## HSD17B4 (Hydroxysteroid 17-beta dehydrogenase 4), Oryctolagus cuniculus

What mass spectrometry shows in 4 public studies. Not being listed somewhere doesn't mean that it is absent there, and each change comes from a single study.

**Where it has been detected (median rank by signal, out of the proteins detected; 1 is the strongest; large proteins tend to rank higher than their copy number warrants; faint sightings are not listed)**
• liver | no. 17 of 800 (3 studies, 14 to 57)
• liver (Oryctolagus cuniculus with Rabbit haemorrhagic disease virus) | no. 40 of 1200 (1 study)
• heart left ventricle | no. 700 of 4300 (1 study)